== Myosin regulatory light chain 12B (MYL12B), Homo sapiens (entries 1 to 181 of 363) ==

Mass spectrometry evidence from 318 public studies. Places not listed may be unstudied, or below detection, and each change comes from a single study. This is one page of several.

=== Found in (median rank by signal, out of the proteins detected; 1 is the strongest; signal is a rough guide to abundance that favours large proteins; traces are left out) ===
- occipital artery | rank 24 of 4200 (1 study)
- temporal artery | rank 25 of 4200 (1 study)
- hepatic stellate cells | rank 47 of 6400 (1 study)
- kidney tubular epithelial cells | rank 58 of 9200 (1 study)
- menstrual blood-derived mesenchymal stem cells | rank 23 of 1300 (1 study)
- KGN cells | rank 68 of 4200 (2 studies)
- fibroblasts (Homo sapiens with Murine respirovirus) | rank 92 of 7300 (1 study)
- aortic smooth muscle cells | rank 79 of 5300 (1 study)
- JHOC-5 cells | rank 79 of 5100 (1 study)
- blood platelets | rank 77 of 3200 (3 studies, 30 to 180)
- HFFF2 cells | rank 110 of 6700 (1 study)
- HFFF-TERT fibroblasts (Homo sapiens with human cytomegalovirus) | rank 110 of 5800 (1 study)
- glomeruli | rank 60 of 1600 (3 studies, 54 to 96)
- lung microvascular endothelial cells | rank 110 of 4600 (1 study)
- oral squamous cell carcinoma | rank 110 of 4600 (1 study)
- cortex-derived Silk-Ovarioids | rank 41 of 580 (1 study)
- meibomian gland carcinoma cells | rank 100 of 3800 (1 study)
- liver sinusoidal endothelial cells | rank 150 of 6800 (1 study)
- EGI-1 cells | rank 140 of 5800 (1 study)
- BJ fibroblasts | rank 90 of 2500 (1 study)
- BT-549 cells | rank 160 of 7000 (3 studies, 140 to 540)
- colorectal cancer organoids | rank 160 of 6200 (3 studies, 120 to 320)
- LX-2 cells | rank 170 of 7300 (2 studies, 140 to 210)
- intestinal epithelial cell monolayers | rank 150 of 5500 (1 study)
- bronchial epithelial cells (Homo sapiens with Severe acute respiratory syndrome coronavirus 2) | rank 150 of 5400 (1 study)
- KURAMOCHI cells | rank 150 of 5100 (1 study)
- bronchial epithelial cells (Homo sapiens with Severe acute respiratory syndrome-related coronavirus) | rank 160 of 5400 (1 study)
- medulla-derived Silk-Ovarioids | rank 53 of 580 (1 study)
- fibroblasts | rank 200 of 7000 (2 studies, 86 to 300)
- enteroids | rank 190 of 6300 (1 study)
- RPE1 cells | rank 130 of 3000 (2 studies, 110 to 150)
- Ishikawa cells | rank 200 of 6800 (1 study)
- fibroblastic foci | rank 140 of 2700 (1 study)
- thymus | rank 150 of 3100 (1 study)
- head and neck squamous cell carcinoma tumor | rank 250 of 9200 (1 study)
- iPSC-derived cardiac cells | rank 220 of 6800 (1 study)
- bronchial epithelial cells | rank 200 of 5500 (1 study)
- nasal mucosa | rank 140 of 2400 (2 studies, 80 to 190)
- kidney organoids | rank 160 of 3500 (1 study)
- mitral valve | rank 150 of 3000 (1 study)
- DKFZ-BT66 cells | rank 210 of 5700 (1 study)
- CaOV3 cells | rank 200 of 5000 (1 study)
- ERα-CALUX cells | rank 190 of 4700 (1 study)
- organotypic epidermis | rank 230 of 6700 (1 study)
- NIH:OVCAR-3 cells | rank 200 of 4900 (1 study)
- HFFF-TERT fibroblasts (Homo sapiens with Human betaherpesvirus 5) | rank 250 of 7000 (2 studies, 180 to 320)
- Caki-1 cells | rank 160 of 2200 (1 study)
- DKFZ-BT40 cells | rank 250 of 5600 (1 study)
- colon cancer cells | rank 260 of 6100 (1 study)
- H1299 cells | rank 290 of 7500 (2 studies, 260 to 320)
- thyroid | rank 150 of 1900 (1 study)
- epithelium overlying fibroblastic foci | rank 180 of 2500 (1 study)
- placental villi (Homo sapiens with Zika virus) | rank 210 of 3200 (1 study)
- luminal progenitor cells | rank 280 of 5800 (1 study)
- HFFF2 cells (Homo sapiens with Human betaherpesvirus 5) | rank 300 of 6800 (1 study)
- bladder cancer cell lines | rank 260 of 4900 (1 study)
- SGBS preadipocytes | rank 200 of 2600 (1 study)
- placental villi | rank 220 of 3200 (1 study)
- SKOV3-IP1 cells | rank 320 of 6300 (1 study)
- ES-2 cells | rank 280 of 4800 (1 study)
- monocyte-derived macrophages | rank 310 of 5900 (3 studies, 200 to 780)
- Hs 578T cells | rank 300 of 5500 (1 study)
- ovarian tumor | rank 350 of 7300 (1 study)
- pancreatic neuroendocrine neoplasm | rank 340 of 7000 (1 study)
- myocardium | rank 320 of 6000 (1 study)
- UM-UC-3 cells | rank 300 of 5200 (1 study)
- SF188 cells | rank 230 of 2800 (1 study)
- coronary artery endothelial cells | rank 220 of 2600 (2 studies, 20 to 420)
- Kasumi-1 cells | rank 290 of 4200 (1 study)
- bile duct | rank 310 of 4600 (1 study)
- alveoli | rank 170 of 1400 (1 study)
- esophageal epithelium | rank 230 of 2500 (1 study)
- IGROV1 cells | rank 330 of 5200 (1 study)
- testis | rank 360 of 5700 (1 study)
- Calu-3 cells (Homo sapiens with Severe acute respiratory syndrome coronavirus 2) | rank 400 of 7400 (3 studies, 160 to 500)
- A549 cells | rank 380 of 6200 (15 studies, middle half 240 to 560)
- tumor pericytes | rank 370 of 5600 (1 study)
- teratoma | rank 290 of 3400 (1 study)
- OVSAHO cells | rank 350 of 5000 (1 study)
- ocular surface | rank 200 of 1600 (1 study)
- HFFF-TERT fibroblasts (Homo sapiens with Vaccinia virus) | rank 420 of 6900 (2 studies, 280 to 560)
- HPNE cells | rank 360 of 4900 (1 study)
- HFFF-TERT fibroblasts | rank 430 of 6900 (2 studies, 250 to 610)
- KBM-7 cells | rank 450 of 7500 (1 study)
- T47D cells | rank 360 of 4800 (5 studies, 310 to 2700)
- pluripotent stem cells | rank 410 of 5600 (1 study)
- OCI cells | rank 290 of 2900 (1 study)
- fibroblasts (Homo sapiens with human cytomegalovirus) | rank 450 of 6600 (1 study)
- 1321N1 cells | rank 570 of 11000 (1 study)
- tear fluid | rank 310 of 3000 (3 studies, 300 to 410)
- Ramos cells | rank 380 of 4300 (2 studies, 300 to 460)
- mammary gland | rank 180 of 950 (1 study)
- bone marrow mesenchymal stem cells | rank 370 of 4000 (1 study)
- EBC-1 cells | rank 490 of 7100 (1 study)
- breast | rank 350 of 3500 (2 studies, 220 to 490)
- SH-SY5Y cells | rank 560 of 8700 (5 studies, 260 to 1200)
- synovial fibroblasts | rank 290 of 2200 (1 study)
- tumor interstitial fluid | rank 300 of 2200 (1 study)
- neural retina | rank 180 of 810 (1 study)
- T-ALL cells | rank 550 of 7500 (1 study)
- MDA-MB-231 cells | rank 480 of 5700 (13 studies, middle half 230 to 840)
- WI-38 cells | rank 320 of 2500 (1 study)
- A549 cells (Homo sapiens with Influenza B virus) | rank 470 of 5300 (1 study)
- ovarian carcinoma | rank 430 of 4400 (1 study)
- honeycomb cyst airway | rank 390 of 3500 (1 study)
- Caco-2 cells | rank 550 of 6800 (3 studies, 550 to 930)
- OVCAR-8 cells | rank 520 of 6000 (1 study)
- A549 cells (Homo sapiens with Influenza A virus) | rank 570 of 7100 (4 studies, 180 to 910)
- granulosa cells | rank 400 of 3400 (3 studies, 380 to 440)
- HT-1080 cells | rank 620 of 8200 (3 studies, 290 to 1500)
- articular chondrocytes | rank 580 of 7200 (1 study)
- hTERT RPE-1 cells | rank 430 of 3800 (1 study)
- hepatocyte spheroids | rank 400 of 3400 (2 studies, 260 to 540)
- internal thoracic artery endothelial cells | rank 400 of 3000 (1 study)
- CHLA-266 cells | rank 380 of 2700 (1 study)
- THP-1 macrophages | rank 510 of 4800 (4 studies, 270 to 2000)
- small airway | rank 380 of 2600 (1 study)
- U2OS cells | rank 530 of 5000 (6 studies, 240 to 3000)
- OECM-1 cells | rank 620 of 6700 (1 study)
- prostate tumor xenograft | rank 300 of 1500 (1 study)
- midbrain organoids | rank 610 of 6300 (1 study)
- Burkitt lymphoma tumor | rank 540 of 4900 (1 study)
- MEL202 R625G-DEG cells | rank 690 of 7900 (1 study)
- N/TERT keratinocytes | rank 540 of 4700 (1 study)
- NBL-S cells | rank 500 of 3900 (1 study)
- telencephalic organoids | rank 620 of 5900 (1 study)
- Caco-2 cells (Homo sapiens with Severe acute respiratory syndrome coronavirus 2) | rank 580 of 5200 (3 studies, 270 to 920)
- NLF cells | rank 480 of 3600 (1 study)
- Huh7 cells (Homo sapiens with Severe acute respiratory syndrome coronavirus 2) | rank 720 of 7600 (1 study)
- U937 cells | rank 700 of 6800 (2 studies, 550 to 840)
- Huh7 cells (Homo sapiens with SARS coronavirus) | rank 680 of 6500 (1 study)
- Capan-2 cells | rank 600 of 4900 (1 study)
- 293T cells | rank 750 of 7600 (1 study)
- sonicate fluid | rank 460 of 2700 (1 study)
- SK-MEL-28 cells | rank 730 of 7000 (2 studies, 680 to 770)
- 293T cells (Homo sapiens with Severe acute respiratory syndrome coronavirus 2) | rank 760 of 7600 (1 study)
- Huh7 cells | rank 760 of 7600 (5 studies, 460 to 2600)
- urothelial tumoroids | rank 550 of 3800 (1 study)
- tumor-associated macrophages | rank 610 of 4700 (2 studies, 560 to 660)
- urothelial tumor cells | rank 550 of 3700 (1 study)
- iPSC-derived podocytes | rank 530 of 3400 (1 study)
- neural progenitor cells | rank 550 of 3600 (2 studies, 320 to 780)
- endothelial cells | rank 600 of 4300 (1 study)
- U1 cells (Homo sapiens with Human immunodeficiency virus 1) | rank 740 of 6400 (1 study)
- MSTO-211H spheroids | rank 180 of 360 (1 study)
- neuroblastoma cells | rank 450 of 2300 (2 studies, 40 to 860)
- dermal microvascular endothelial cells | rank 760 of 6500 (1 study)
- skin tumor | rank 220 of 530 (1 study)
- melanoma | rank 810 of 7300 (1 study)
- colon mucosa | rank 530 of 3100 (2 studies, 420 to 650)
- pancreatic stroma | rank 430 of 2000 (1 study)
- Ewing sarcoma xenograft tumors (Homo sapiens with Mus musculus) | rank 720 of 5600 (1 study)
- fibroblasts (Homo sapiens with Human betaherpesvirus 5) | rank 800 of 6900 (1 study)
- skeletal muscle fibers | rank 410 of 1800 (5 studies, 270 to 550)
- embryonic stem cells | rank 780 of 6200 (2 studies, 760 to 810)
- CD4+CCR6+ T cells | rank 710 of 5000 (1 study)
- HPAF-II cells | rank 710 of 4900 (1 study)
- hepatocytes | rank 660 of 4300 (6 studies, 340 to 970)
- HepaRG cells | rank 480 of 2200 (1 study)
- BeWo b30 cells | rank 650 of 4000 (1 study)
- GSC456 glioblastoma stem cells | rank 880 of 7000 (1 study)
- Mast97 cells | rank 980 of 8700 (1 study)
- bronchoalveolar lavage fluid | rank 600 of 3300 (2 studies, 330 to 880)
- intestinal organoids | rank 360 of 1200 (2 studies, 310 to 420)
- SiHa cells | rank 400 of 1400 (1 study)
- astrocytes (Homo sapiens with Severe acute respiratory syndrome coronavirus 2) | rank 800 of 5600 (1 study)
- pleura | rank 800 of 5500 (1 study)
- Calu-3 cells | rank 940 of 7400 (1 study)
- exocrine pancreas parenchyma | rank 550 of 2500 (1 study)
- U-87 MG cells | rank 820 of 5500 (2 studies, 480 to 1200)
- LS180 cells | rank 1200 of 11000 (1 study)
- CD4+ T cells | rank 380 of 1100 (2 studies, 150 to 620)
- brainstem organoids | rank 630 of 3000 (1 study)
- gingival crevicular fluid | rank 350 of 880 (1 study)
- A549 cells (Homo sapiens with Human adenovirus C serotype 5) | rank 880 of 5600 (1 study)
- MAST109 cells | rank 1100 of 8700 (1 study)
- middle temporal gyrus | rank 690 of 3200 (1 study)
- sensorimotor cortex | rank 700 of 3200 (1 study)
- KCNR cells | rank 1200 of 8700 (1 study)
- pancreatic stellate cells | rank 810 of 4200 (1 study)
- induced neurons | rank 1100 of 7800 (2 studies, 850 to 1400)